CELE_K07A1.10 (Large ribosomal subunit protein mL64) in Caenorhabditis elegans

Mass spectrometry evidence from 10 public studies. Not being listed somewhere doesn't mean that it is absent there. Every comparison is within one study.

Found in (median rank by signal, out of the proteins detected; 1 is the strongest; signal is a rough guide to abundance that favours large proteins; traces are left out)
- whole body: no. 1800 of 5100 (4 studies, 1100 to 2700)
- gonad: no. 1300 of 2500 (1 study)
- whole organism: no. 2400 of 4500 (3 studies, 2200 to 2400)
- whole animal: no. 2500 of 4700 (2 studies, 2300 to 2800)

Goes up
- daf-2(e1370) vs wild type, both at day 15 of adulthood — whole adult C. elegans worms — 1.7× (n=4)

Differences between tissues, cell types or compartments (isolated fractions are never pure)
- gonad vs intestine, single-worm tissue — Caenorhabditis elegans — 6× higher (n=6)
- gonad vs intestine, tissue pooled from five worms — Caenorhabditis elegans — 1.8× higher (n=4)
- gonad vs intestine — Caenorhabditis elegans — 2.7× higher (n=3)